**Chlorocebus sabaeus Dynein light chain Tctex-type 1 (DYNLT1)**

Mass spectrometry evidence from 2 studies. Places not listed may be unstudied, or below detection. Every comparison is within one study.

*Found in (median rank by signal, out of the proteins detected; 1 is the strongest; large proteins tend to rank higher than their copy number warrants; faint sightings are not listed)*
• COS-7 cells  rank 3000 of 7900 (1 study)
• Vero E6 cells (Chlorocebus sabaeus with Severe acute respiratory syndrome coronavirus 2)  rank 3400 of 6100 (1 study)
• Vero E6 cells  rank 3500 of 6100 (1 study)